CG5903, MICOS complex subunit, Drosophila melanogaster

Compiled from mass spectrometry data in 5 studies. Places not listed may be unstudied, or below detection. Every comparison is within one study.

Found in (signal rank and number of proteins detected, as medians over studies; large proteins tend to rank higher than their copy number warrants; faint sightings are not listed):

• female reproductive tract | #470 of 1700 (1 study)
• midgut | #600 of 1400 (1 study)
• whole body | #1000 of 3100 (1 study)
• male accessory gland | #830 of 1500 (1 study)
• S2R+ cells | #2900 of 4200 (1 study)

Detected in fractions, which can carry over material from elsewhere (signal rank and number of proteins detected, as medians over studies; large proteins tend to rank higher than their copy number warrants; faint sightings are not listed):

• embryo, nucleus | #350 of 3600 (1 study)